C-X-C motif chemokine (A0A8I5KW61), Homo sapiens

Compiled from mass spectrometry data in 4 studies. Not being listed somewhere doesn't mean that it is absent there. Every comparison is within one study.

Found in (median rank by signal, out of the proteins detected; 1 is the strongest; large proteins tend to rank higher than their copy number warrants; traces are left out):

- occipital artery  rank 110 of 4200 (1 study)
- temporal artery  rank 210 of 4200 (1 study)
- breast  rank 1900 of 7300 (1 study)
- skeletal muscle  rank 1700 of 2700 (1 study)
- thoracic aorta  rank 3200 of 6800 (1 study)

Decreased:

- triple-negative breast tumor vs matched adjacent non-tumor tissue [surgically resected breast tissue from patients with triple-negative breast cancer]: 7.6-fold (n=9)